Plasmodium falciparum Replication protein A1, large subunit (PF3D7_0409600)

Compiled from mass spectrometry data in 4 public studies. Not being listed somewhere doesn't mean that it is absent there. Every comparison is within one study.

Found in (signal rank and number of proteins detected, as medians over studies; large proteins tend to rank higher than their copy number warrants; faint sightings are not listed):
* gametocytes  #1000 of 4300 (1 study)
* asexual blood stage (Plasmodium falciparum with Homo sapiens)  #1400 of 5900 (1 study)
* stage V gametocytes  #1000 of 2300 (1 study)
* cultured cells  #1300 of 3800 (2 studies)

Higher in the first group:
* DPL deletion vs wild type, day 9, in Plasmodium falciparum IGP2 gametocytes in cultured human red blood cells: 1.7x (n=4)